**LOC100194623 (Fructose-bisphosphate aldolase) in Salmo salar**

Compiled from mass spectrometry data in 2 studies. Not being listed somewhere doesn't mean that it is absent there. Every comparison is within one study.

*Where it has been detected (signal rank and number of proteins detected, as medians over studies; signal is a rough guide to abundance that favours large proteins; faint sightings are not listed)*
pituitary gland | #25 of 9400 (1 study)
cerebellum | #43 of 9300 (1 study)
telencephalon | #44 of 9700 (1 study)
optic tectum | #53 of 9400 (1 study)
medulla oblongata | #60 of 9100 (1 study)
foodcrust | #17 of 190 (1 study)